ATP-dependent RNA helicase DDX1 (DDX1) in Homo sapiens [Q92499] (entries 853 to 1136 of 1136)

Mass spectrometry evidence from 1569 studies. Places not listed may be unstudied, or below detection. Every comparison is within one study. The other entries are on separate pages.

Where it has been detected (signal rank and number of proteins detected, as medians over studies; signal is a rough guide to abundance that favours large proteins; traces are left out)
- medulla oblongata | rank 1300 of 2900 (1 study)
- gingival crevicular fluid (Homo sapiens with microbial community) | rank 1200 of 2500 (1 study)
- sputum | rank 1200 of 2200 (2 studies, 1100 to 1300)
- Huh7 cells (Homo sapiens with Poliovirus) | rank 1100 of 1800 (1 study)
- HCT-15 cells | rank 2000 of 5900 (2 studies, 770 to 3200)
- anus | rank 1300 of 2600 (1 study)
- seminal vesicle | rank 1100 of 1800 (1 study)
- metastatic tumor | rank 1300 of 2100 (1 study)
- Huh7 cells (Homo sapiens with Dengue virus) | rank 1200 of 1800 (1 study)
- perirhinal cortex | rank 2000 of 4900 (1 study)
- mural thrombus | rank 1200 of 1700 (1 study)
- urine | rank 1400 of 2300 (1 study)
- entorhinal cortex | rank 2100 of 4800 (1 study)
- intracellular in epithelial cells (Pseudomonas aeruginosa with Homo sapiens) | rank 2000 of 4200 (1 study)
- temporal artery | rank 2300 of 4200 (1 study)
- blood | rank 2200 of 3400 (1 study)
- CA1 region of hippocampus | rank 2800 of 5300 (1 study)
- occipital artery | rank 2500 of 4200 (1 study)

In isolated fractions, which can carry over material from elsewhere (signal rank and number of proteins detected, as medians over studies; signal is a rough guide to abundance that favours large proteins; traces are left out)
- virions (Zaire ebolavirus with Homo sapiens) | rank 57 of 3300 (1 study)
- cerebral cortex, sarkosyl-insoluble fraction | rank 57 of 1800 (1 study)
- fibroblasts, organelles (Homo sapiens with Murine respirovirus) | rank 150 of 6700 (1 study)
- fibroblasts, nucleus | rank 150 of 6600 (1 study)
- fibroblasts, nucleus (Homo sapiens with Murine respirovirus) | rank 150 of 6600 (1 study)
- fibroblasts, organelles | rank 150 of 6700 (1 study)
- HAP1 cells, nucleus | rank 110 of 2400 (1 study)
- hippocampus, lysis buffer extract | rank 150 of 4300 (1 study)
- RPE1 cells, chromatin | rank 150 of 4600 (1 study)
- iPSC-derived cortical neurons, insoluble fraction | rank 140 of 3200 (1 study)
- HL-60 cells, nucleus | rank 95 of 1300 (1 study)
- brain microvascular endothelial cells, extracellular vesicles | rank 140 of 2900 (1 study)
- engineered vascular tissue, ECM-enriched extract (guanidine) | rank 240 of 7800 (1 study)
- HEK293F cells, sucrose cushion pellet | rank 120 of 2000 (1 study)
- K562 cells, NP-40-soluble fraction | rank 200 of 5400 (1 study)
- HEK293 cells, soluble fraction | rank 200 of 4300 (1 study)
- retina, extracellular vesicles | rank 110 of 1300 (1 study)
- Jurkat cells, nucleus | rank 140 of 1900 (1 study)
- frontal cortex, sarkosyl-insoluble fraction | rank 160 of 2100 (1 study)
- angular gyrus, sarkosyl-insoluble fraction | rank 300 of 7500 (1 study)
- HEK293 cells, exported nanoparticle-condensate complexes | rank 190 of 2500 (1 study)
- HEK293T cells, FUS droplets | rank 210 of 2400 (1 study)
- Huh7 cells, nucleus | rank 280 of 4200 (1 study)
- iPSC-derived cardiac fibroblast matrix, decellularized extracellular matrix | rank 320 of 5700 (1 study)
- MDA-MB-231 cells, sheddome supernatant | rank 200 of 2100 (1 study)
- angular gyrus, Sarkosyl-soluble fraction | rank 280 of 4000 (1 study)
- HEK293 cells, chromatin | rank 300 of 4500 (1 study)
- MIHA cells, extracellular vesicles | rank 190 of 1800 (1 study)
- PC-3 cells, membranes | rank 310 of 4600 (1 study)
- brain, sarkosyl-insoluble fraction | rank 240 of 2500 (1 study)
- kidney organoids, extracellular matrix | rank 290 of 3500 (1 study)
- HEK293 cells, Sarkosyl-soluble fraction | rank 280 of 3300 (1 study)
- kidney organoids, cellular fraction | rank 320 of 4100 (1 study)
- lung cancer cell lines, culture medium | rank 320 of 4100 (1 study)
- BEAS-2B cells, nucleus | rank 300 of 3600 (1 study)
- IMR-90 cells, insoluble fraction | rank 430 of 7300 (1 study)
- KBM-7 cells, chromatin | rank 290 of 3200 (1 study)
- HEK293F cells, nucleus | rank 370 of 5100 (1 study)
- K562 cells, lysosomal insoluble fraction | rank 310 of 3600 (1 study)
- IMR-5 cells, plasma membrane | rank 360 of 4500 (1 study)
- HEK293T cells, microsomes | rank 430 of 6400 (1 study)
- LS1034 cells, culture medium | rank 410 of 5700 (1 study)
- HBEC34-KT cells, culture medium | rank 390 of 5000 (1 study)
- HEK293F cells, cytoplasm | rank 420 of 5700 (1 study)
- naive pluripotent stem cells, chromatin | rank 420 of 5600 (1 study)
- HEK293T cells, polyG inclusions | rank 130 of 520 (1 study)
- hippocampus, RIPA buffer extract | rank 360 of 4200 (1 study)
- SW1353 cells, ribosomes | rank 110 of 360 (1 study)
- HEK293 cells, cytosol | rank 270 of 2200 (2 studies, 140 to 400)
- pancreatic cancer cell lines, culture medium | rank 370 of 4100 (1 study)
- spinal cord, synaptoneurosomes | rank 430 of 5500 (1 study)
- cerebral cortex, synaptoneurosomes | rank 430 of 5400 (1 study)
- U2OS cells, nucleus | rank 280 of 2300 (2 studies, 190 to 370)
- NLF cells, plasma membrane | rank 390 of 4300 (1 study)
- fetal cortex cerebroids, soluble ECM fraction | rank 320 of 2800 (1 study)
- engineered vascular tissue, soluble extract | rank 540 of 8100 (1 study)
- REH cells, nucleus | rank 230 of 1400 (1 study)
- HEK293 cells, nucleoplasm | rank 380 of 3700 (2 studies, 380 to 390)
- SK-BR-3 cells, membranes | rank 330 of 2500 (1 study)
- OE21 cells, culture medium | rank 230 of 1200 (1 study)
- HEK293 cells, nucleus | rank 240 of 1200 (1 study)
- HCT116 cells, membranes | rank 430 of 3800 (1 study)
- MDA-MB-231 cells, culture medium | rank 360 of 2700 (3 studies, 270 to 480)
- U2OS cells, mitochondria | rank 320 of 2100 (1 study)
- appendix, lysosome-enriched fraction | rank 330 of 2100 (1 study)
- colorectal cancer cell lines, culture medium | rank 460 of 4100 (1 study)
- brain microvessels, microvessels | rank 290 of 1600 (1 study)
- HCT116 cells, cytoplasm | rank 400 of 3000 (2 studies, 380 to 410)
- HEK293T cells, gel filtration complex fractions | rank 290 of 1500 (1 study)
- cerebral cortex, microvessels | rank 570 of 6100 (1 study)
- cerebral cortex, insoluble fraction | rank 250 of 1200 (1 study)
- cancer-associated fibroblasts, culture medium | rank 480 of 4100 (1 study)
- Jurkat cells, extracellular vesicles | rank 480 of 4100 (2 studies, 320 to 640)
- NGP cells, plasma membrane | rank 560 of 5500 (1 study)
- fibroblasts, mitochondria | rank 370 of 2300 (1 study)
- MDS-L cells, nucleus | rank 370 of 2400 (1 study)
- MHCC97L cells, extracellular vesicles | rank 290 of 1500 (1 study)
- fetal cortex cerebroids, cellular CHAPS-soluble fraction | rank 400 of 2700 (1 study)
- PNT2 cells, membranes | rank 420 of 3000 (1 study)
- MDA-MB-468 cells, culture medium | rank 380 of 2400 (1 study)
- Huh7 cells, cytoplasm | rank 590 of 5700 (1 study)
- U2OS cells, chromatin | rank 470 of 3600 (2 studies, 260 to 690)
- HUVEC, culture medium | rank 440 of 3100 (1 study)
- MEG-01 cells, secretome | rank 390 of 2300 (1 study)
- HCT116 cells, nucleus | rank 450 of 3100 (4 studies, 110 to 500)
- Expi293F cells, extracellular vesicles | rank 440 of 2900 (1 study)
- foreskin fibroblasts, cytoplasm | rank 630 of 5900 (1 study)
- HEK293 cells, culture medium | rank 420 of 2500 (1 study)
- HIPEC cells, extracellular vesicles (Homo sapiens with Human betaherpesvirus 5) | rank 400 of 2300 (1 study)
- fibroblasts, cytosol | rank 650 of 6100 (1 study)
- BLaER1 cells, chromatin | rank 580 of 4800 (1 study)
- HepG2 cells, mitochondria | rank 340 of 1700 (1 study)
- NCCIT cells, membranes | rank 490 of 3400 (1 study)
- SiHa cells, cytoplasm | rank 390 of 2200 (1 study)
- MIA PaCa-2 cells, membranes | rank 410 of 2300 (1 study)
- C-33 A cells, cytoplasm | rank 410 of 2300 (1 study)
- substantia nigra pars compacta, neuromelanin granules | rank 300 of 1200 (1 study)
- LNCaP cells, extracellular vesicles | rank 540 of 3800 (1 study)
- retina, RIPA buffer extract | rank 590 of 4600 (1 study)
- IMR-90 cells, soluble fraction | rank 740 of 7100 (1 study)
- rhabdomyosarcoma cells, membranes | rank 590 of 4500 (1 study)
- retinal pigment epithelium, mitochondria-enriched fraction | rank 570 of 4100 (1 study)
- pancreatic cancer cell lines, nucleus | rank 470 of 2800 (1 study)
- IMR-90 cells, lysosomes | rank 320 of 1300 (1 study)
- HIPEC cells, extracellular vesicles | rank 430 of 2200 (1 study)
- T128 cells, cell surface | rank 480 of 2800 (1 study)
- liver, microsomes | rank 560 of 3800 (1 study)
- SU-DHL-5 cells, chromatin | rank 540 of 3400 (1 study)
- virions (Human betaherpesvirus 5 with Homo sapiens) | rank 490 of 2800 (1 study)
- primary NK cells, extracellular vesicles | rank 390 of 1700 (1 study)
- trophectoderm stem cells, nanovesicles | rank 430 of 2100 (1 study)
- HEK293F cells, cytosol | rank 510 of 2900 (1 study)
- fibroblasts, cytosol (Homo sapiens with Murine respirovirus) | rank 740 of 5900 (1 study)
- HPDE cells, culture medium | rank 430 of 2000 (1 study)
- K562 cells, lysosomes | rank 600 of 3700 (1 study)
- PC-3 cells, extracellular vesicles | rank 600 of 3600 (1 study)
- RPE-1 cells, cell-derived extracellular matrix | rank 350 of 1200 (1 study)
- DiFi cells, extracellular nanoparticles | rank 360 of 1300 (1 study)
- SW480 cells, extracellular vesicles | rank 460 of 2000 (1 study)
- MDA-MB-231 cells, nucleus | rank 700 of 4600 (1 study)
- HD-MB03 cells, nucleus | rank 480 of 2200 (1 study)
- vascular smooth muscle cells, extracellular vesicles | rank 650 of 3900 (1 study)
- A549 cells, nucleus | rank 410 of 1500 (1 study)
- glioblastoma cells, culture medium | rank 510 of 2300 (1 study)
- keratinocytes, integrin adhesion complexes | rank 410 of 1500 (1 study)
- MOLM-13 cells, mitochondria | rank 490 of 2100 (1 study)
- RPMI 8226 cells, cell surface | rank 450 of 1700 (1 study)
- MCF-7 cells, extracellular vesicles | rank 530 of 2400 (2 studies, 470 to 590)
- metastatic melanoma tissue, extracellular vesicles | rank 850 of 6000 (1 study)
- HNSCC cell lines, culture medium | rank 600 of 3000 (1 study)
- H1299 cells, nuclear inclusions | rank 640 of 3300 (1 study)
- LoVo cells, extracellular vesicles | rank 500 of 2000 (1 study)
- retina, lysis buffer extract | rank 740 of 4400 (1 study)
- MIA PaCa-2 cells, culture medium | rank 580 of 2600 (2 studies, 380 to 770)
- iPSC-derived astrocytes, extracellular vesicles (Homo sapiens with JC polyomavirus) | rank 700 of 3600 (1 study)
- HCT116 cells, culture medium | rank 580 of 2400 (1 study)
- HEK293T cells, extracellular vesicles | rank 550 of 2100 (3 studies, 230 to 550)
- HS-5 cells, culture medium | rank 520 of 1900 (1 study)
- bronchial epithelial cells, mucus | rank 750 of 4000 (1 study)
- 16HBE14o- cells, microvesicles | rank 760 of 3800 (1 study)
- U2OS cells, mitochondria-enriched membranes | rank 780 of 3900 (1 study)
- myoblasts, membranes | rank 690 of 3000 (1 study)
- fetal cortex cerebroids, insoluble extracellular matrix fraction | rank 630 of 2500 (1 study)
- U2OS cells, mitochondrial membranes | rank 780 of 3600 (1 study)
- COLO 205 cells, extracellular vesicles | rank 590 of 2100 (1 study)
- AMO-1 cells, cell surface | rank 690 of 2700 (2 studies, 420 to 960)
- pancreatic cancer cell lines, cell surface | rank 790 of 3600 (1 study)
- HEK293 cells, polysome fractions 11-20 | rank 630 of 2300 (1 study)
- glioblastoma cells, mitochondria-associated membranes | rank 1200 of 7500 (1 study)
- nasal epithelial cells, mucus | rank 840 of 4000 (1 study)
- SH-SY5Y cells, mitochondria | rank 730 of 3000 (1 study)
- MDA-MB-231 cells, cytosol | rank 880 of 4200 (1 study)
- iPSC-derived astrocytes, extracellular vesicles | rank 820 of 3600 (1 study)
- pancreatic ductal adenocarcinoma cells, secretome | rank 760 of 3100 (1 study)
- LAPC-4 cells, extracellular vesicles | rank 1000 of 5600 (1 study)
- HEK293F cells, microsomes | rank 820 of 3500 (1 study)
- neuroblastoma xenograft, plasma membrane | rank 900 of 4300 (1 study)
- RKO cells, culture medium | rank 650 of 2200 (1 study)
- HEK293 cells, mitochondria | rank 1000 of 5600 (4 studies, 500 to 1600)
- PANC-1 cells, culture medium | rank 740 of 2800 (1 study)
- PANC-1 cells, extracellular vesicles | rank 710 of 2500 (1 study)
- HEK293 cells, polysome fractions 9-10 | rank 770 of 2900 (1 study)
- HCT116 cells, mitochondria | rank 750 of 2700 (1 study)
- RS4;11 cells, cell surface | rank 710 of 2400 (1 study)
- liver, low-speed pellet | rank 880 of 3600 (1 study)
- NB-EBC1 cells, plasma membrane | rank 1000 of 5000 (1 study)
- A549 cells, early endosomes (Homo sapiens with Influenza A virus) | rank 1300 of 7400 (1 study)
- SW480 cells, culture medium | rank 900 of 3700 (2 studies, 620 to 1200)
- KE-37 cells, centrosomes | rank 820 of 3000 (1 study)
- KM12L4a cells, culture medium | rank 800 of 2700 (1 study)
- NCI-H358 cells in decellularized lung scaffold, extracellular matrix extract (Homo sapiens with Rattus norvegicus) | rank 850 of 3000 (1 study)
- EBV B lymphoblastoid cells, cell surface | rank 820 of 2700 (1 study)
- L363 cells, cell surface | rank 860 of 3000 (1 study)
- SK-N-BE(2)-C cells, plasma membrane | rank 1200 of 4900 (1 study)
- BEAS-2B cells, cytoplasm | rank 1000 of 3800 (1 study)
- ASC52telo cells, extracellular vesicles | rank 1100 of 3700 (1 study)
- 16HBE14o- cells, microvesicles (Homo sapiens with Mycobacteroides abscessus) | rank 1300 of 4500 (1 study)
- A549 cells, late endosomes (Homo sapiens with Influenza A virus) | rank 1700 of 7200 (1 study)

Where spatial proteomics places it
- nucleus | U2OS cells, NCI-H1568 cells, NCI-H1975 cells, NCI-H2009 cells, THP-1 cells
- nucleosol | HCC827 cells, MCF7 cells, NCI-H322 cells

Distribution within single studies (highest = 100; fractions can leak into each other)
- EBV B lymphoblastoid cells cell surface 100, RS4;11 cells cell surface 98, REH cells cell surface 88, BV-173 cells cell surface 88, down to KOPN-8 cells cell surface 37
- KG-1 cells 100, ME-1 cells 92, RS4;11 cells 89, SET-2 cells 86, down to THP-1 cells 46
- RPMI-7951 cells 100, G-361 cells 92, A375 cells 80, SK-MEL-1 cells 80, down to SH-4 cells 41
- SK-BR-3 cells membranes 100, PNT2 cells membranes 81, Caco-2 cells membranes 20
- U2OS cells 100, HEK293T cells 71, RPE1 cells 67, HCT116 cells 42
- NLF cells 100, NBL-S cells 47, SH-SY5Y cells 42
- fractions of neural stem cells: nucleus 100, whole 51, cytosol 50
- fractions of HEK293T cells: whole 100, microsomes 78, REEP5-positive ER membrane vesicles 34
- fractions of MDA-MB-231 cells: small extracellular vesicles 100, blebbisomes 58, motile vesicles 42, large extracellular vesicles 42

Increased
- human A549 lung carcinoma cells (lysate); actinomycin D + nutlin-3a vs untreated: 3.1-fold (n=3)
- human ASC/TERT1 adipose-derived mesenchymal stem cells carrying an empty vector; osteogenic induction for 14 days vs growth medium (day 0), mock control cells: 1.5-fold (n=3)
- human bone marrow reticulocytes vs human circulating reticulocytes isolated from peripheral blood; bone marrow (immature) reticulocytes vs circulating reticulocytes: 1.5-fold (n=4)
- 10-week cortical organoids differentiated from human induced pluripotent stem cells vs human induced pluripotent stem cells (UCLiOO017-A-1 line); cortical organoids (IDMA medium) vs undifferentiated iPSCs: 2.6-fold (n=3)
- 10-week cortical organoids differentiated from human induced pluripotent stem cells vs human induced pluripotent stem cells (UCLiOO017-A-1 line); cortical organoids (BrainPhys medium) vs undifferentiated iPSCs: 1.6-fold (n=3)
- human neocortex-derived neuroepithelial stem cell cultures; 60 days of differentiation vs undifferentiated stem cells: 1.6-fold (n=3)
- esophageal biopsies from humans; Barrett's esophagus vs normal esophagus: 1.9-fold (n=5)
- immature hepatocytes (day 16 of differentiation) derived from human embryonic stem cells; HNF4A DNA-binding domain deletion vs wild type, at day 16: 1.8-fold (n=4)
- human HT-29 colorectal adenocarcinoma cells; 25 µM mitragynine (24 h) vs DMSO vehicle: 1.5-fold (n=5)
- human induced pluripotent stem cells 201B7 vs human dermal fibroblasts HDF1388 in culture; iPSC 201B7 vs parental dermal fibroblasts: 1.7-fold (n=3)
- small extracellular vesicles from the supernatant of human iPSC-derived astrocytes; JC polyomavirus infection (day 28) vs mock infection: 1.5-fold (n=4)
- RIPA-soluble protein fraction of human liver tissue; alcohol-related cirrhosis vs healthy liver: 1.5-fold (n=11)
- serum-free culture medium of human MDA-MB-231 breast cancer cells; palbociclib (7 days) vs DMSO: 1.3-fold (n=3)
- human MHH-ES-1 Ewing sarcoma cells with doxycycline-inducible EWSR1-FLI1 shRNA; doxycycline-induced EWSR1-FLI1 knockdown vs untreated: 1.5-fold (n=3)
- extracellular vesicles secreted by human MOLM-14 acute myeloid leukemia cells; 100 nM crenolanib vs DMSO control: 1.3-fold (n=3)
- human PaTu-8902 pancreatic cancer cells; 5 uM brequinar (7 days) vs DMSO: 1.8-fold (n=3)
- culture supernatant of human THP-1 cells; TNF plus cycloheximide (24 h) vs before treatment: 3-fold (n=4)
- culture supernatant of human U937 cells; TNF plus Smac mimetic plus IDN-6556 (7 h) vs untreated: 2.2-fold (n=4)

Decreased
- human A549 lung adenocarcinoma cells pre-treated with interferon alpha; RTCB knockout vs non-targeting control, both pre-treated with interferon alpha: 11-fold (n=4)
- primary B cells isolated from human peripheral blood and cultured; EBV infection (4 days) vs uninfected: 1.3-fold (n=3)
- primary B cells isolated from human peripheral blood and cultured; EBV infection (7 days) vs uninfected: 1.4-fold (n=3)
- primary B cells isolated from human peripheral blood and cultured; EBV infection (14 days) vs uninfected: 1.3-fold (n=3)
- primary B cells isolated from human peripheral blood and cultured; EBV infection (28 days) vs uninfected: 1.3-fold (n=3)
- conditioned medium of human DiFi colorectal cancer cells; 3D bioreactor vs 2D plate culture, exomeres: 13-fold (n=3)
- conditioned medium of human DiFi colorectal cancer cells; 3D bioreactor vs 2D plate culture, supermeres: 6-fold (n=3)
- microdissected parenchymal regions of pancreas from pancreatic ductal adenocarcinoma patients; neoplastic parenchyma vs histologically healthy acinar parenchyma: 1.8-fold (n=9)
- frontal cortex tissue homogenates from human donors; Alzheimer's disease (Braak 4-6) vs non-demented controls (Braak 0-3): 2-fold (n=30)
- frontal cortex tissue homogenates from human donors; cerebral amyloid angiopathy vs non-demented controls (Braak 0-3): 2.1-fold (n=5)
- human induced pluripotent stem cells undergoing hepatogenic differentiation; day 20 of HC3X differentiation vs day 0 undifferentiated: 1.5-fold (n=4)
- human iPSC-derived NGN2-induced glial-free excitatory neurons (igNeurons) differentiated from iPSCs; day 40 neurons vs undifferentiated iPSCs: 1.6-fold (n=3)
- human iPSC-derived cardiomyocytes; day 60 vs day 5 of maturation, wild type: 1.7-fold (n=3)
- human iPSC-derived cardiomyocytes; day 60 vs day 5 of maturation, cTnC D65A mutant: 1.6-fold (n=3)
- human Ff-I01 iPSCs differentiated into hepatocyte-like cells in 2D culture; day 11 of differentiation vs day 0 iPSCs: 1.3-fold (n=3)
- human Ff-I01 iPSCs differentiated into hepatocyte-like cells in 2D culture; day 13 of differentiation vs day 0 iPSCs: 1.5-fold (n=3)
- human Ff-I01 iPSCs differentiated into hepatocyte-like cells in 2D culture; day 17 of differentiation vs day 0 iPSCs: 1.7-fold (n=2)
- lysosomes isolated by Lyso-IP from human K562 CRISPRi cells (total lysosomal extract); ATP6V1E1 knockdown vs non-targeting control: 1.3-fold (n=3)
- human SKOV3-IP1 ovarian cancer cells; 500 nM decitabine vs untreated: 1.8-fold (n=3)
- tumour interstitial fluid from human skin tumour biopsies; squamous cell carcinoma vs basal cell carcinoma: 4-fold (n=7)

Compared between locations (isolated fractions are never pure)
- extracellular vesicles isolated by density gradient from postmortem brain tissue of individuals with Alzheimer's disease; density fraction 4 (endo-lysosomal-enriched EVs) vs fraction 1 (plasma membrane-enriched EVs): 2.1-fold higher (n=8)
- Homo sapiens cardiac progenitor cells extracellular vesicles; P1 subpopulation vs unfractionated bulk sEVs: 1.7-fold lower (n=4)
- small extracellular vesicles from human cardiac progenitor cell cultures, SEC-separated; P1 vs P2 subpopulation: 1.9-fold lower (n=4)
- Homo sapiens cultured cells; nucleus vs cytoplasm in mock-infected cells: 1.7-fold higher (n=4)
- conditioned medium of human DiFi colorectal cancer cells; exomeres vs extracellular vesicle pellet, 3D culture: 25-fold lower (n=3)
- conditioned medium of human DiFi colorectal cancer cells; supermeres vs extracellular vesicle pellet, 3D culture: 15-fold lower (n=3)
- laser-capture microdissected formalin-fixed lung tissue from humans; epithelium overlying fibroblastic foci vs IPF alveoli: 1.9-fold higher (n=11)
- laser-capture microdissected formalin-fixed lung tissue from humans; fibroblastic foci vs IPF alveoli: 1.9-fold higher (n=12)
- Homo sapiens foreskin fibroblasts; nuclear vs cytoplasmic fraction, mock-infected: 2.7-fold lower (n=3)
- Homo sapiens; HCT116 vs HCT15 cells, both with BSA vehicle: 1.7-fold lower (n=6)
- human HEK293T cells expressing cleavable epitope-tagged REEP5; microsomes vs cell lysate: 1.3-fold lower (n=3)
- human HEK293T cells expressing cleavable epitope-tagged SEC61b; microsomes vs cell lysate: 1.4-fold lower (n=3)
- Homo sapiens; Huh-7 Lunet hepatoma cells vs HEK293 cells: 1.9-fold lower (n=4)
- laser-microdissected formalin-fixed paraffin-embedded lung sections from people with idiopathic pulmonary fibrosis; blood vessels vs alveoli: 3.4-fold higher (n=3)
- extracellular vesicles from human MDA-MB-231 breast cancer cells; MoVes vs small EVs: 2.3-fold lower (n=3)
- Homo sapiens; monocytes vs CD8+ T cells: 2-fold lower (n=4)
- human neural stem cells; nucleus vs whole cell input: 1.9-fold higher (n=4)
- human neural stem cells; nucleus vs cytosol: 2-fold higher (n=4)
- Homo sapiens; PC3 vs 22RV1 cells, both vehicle controls in full medium: 3.3-fold higher (n=2)
- Homo sapiens; SCC-25 cells vs HSC-6 cells: 2.2-fold higher (n=3)
- formalin-fixed paraffin-embedded mid-gestation human fetal brain tissue (14-16 gestational weeks); spinal cord vs cerebral cortex: 1.7-fold lower (n=6)
- human SW480 colorectal cancer cells; small extracellular vesicles vs cell lysate: 11-fold lower (n=3)
- human SW480 colorectal cancer cells; large extracellular vesicles vs cell lysate: 6.8-fold lower (n=3)
- human SW480 colorectal cancer cells; small membrane-bound remnants vs cell lysate: 2.3-fold lower (n=3)
- human SW620 colorectal cancer cells; small extracellular vesicles vs cell lysate: 8.5-fold lower (n=3)
- human SW620 colorectal cancer cells; large extracellular vesicles vs cell lysate: 10-fold lower (n=3)
- human SW620 colorectal cancer cells; small membrane-bound remnants vs cell lysate: 2.3-fold lower (n=3)
- Homo sapiens trophectoderm stem cells; extracellular vesicles vs whole cell lysate: 1.7-fold lower (n=6)

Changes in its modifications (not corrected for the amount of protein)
- K461 acetylation (Q92499): human JJN3 multiple myeloma cells; KANSL2 knockout vs wild type: 1.5-fold lower (n=4)
- K82 ubiquitylation (GlyGly on lysine) (Q92499): left atrial appendage tissue of patients undergoing cardiac valve surgery; atrial fibrillation vs sinus rhythm: 1.6-fold lower (n=3)
- S481 phosphorylation (Q92499): human MM.1S multiple myeloma cells; 18 nM carfilzomib (24 h) vs DMSO: 14-fold higher (n=3)
- S481 phosphorylation (Q92499): human PANC-1 pancreatic carcinoma cells; vvDD-IL2 vaccinia virus infection vs mock: 1.4-fold lower (n=4)
- S481 phosphorylation (Q92499): human RPE1 epithelial cells; DYRK1B-SFB overexpression (doxycycline, 36 h) vs DYRK1B control line: 2.9-fold higher (n=2)
- S481 phosphorylation (Q92499): human RPE-1 retinal pigment epithelial cells; DYRK1A(WT)-SFB overexpression vs parental: 5.7-fold higher (n=4)
- S481 phosphorylation (Q92499): human RPE-1 retinal pigment epithelial cells; kinase-dead DYRK1A(K188R)-SFB vs wild-type DYRK1A-SFB overexpression: 6.6-fold lower (n=4)
- S481 phosphorylation (Q92499): differentiated human SGBS adipocytes at day 12 vs human SGBS preadipocytes; differentiated adipocytes (solvent) vs preadipocytes: 1.8-fold higher (n=4)
- S632 phosphorylation (Q92499): human DLD-1 cells; 10% serum (10 min) vs untreated: 3.6-fold lower (n=4)
- S632 phosphorylation (Q92499): human PANC-1 pancreatic carcinoma cells; vvDD-IL2 vaccinia virus infection vs mock: 1.9-fold higher (n=4)
- S700 phosphorylation (Q92499): human PANC-1 pancreatic carcinoma cells; vvDD-IL2 vaccinia virus infection vs mock: 3-fold higher (n=4)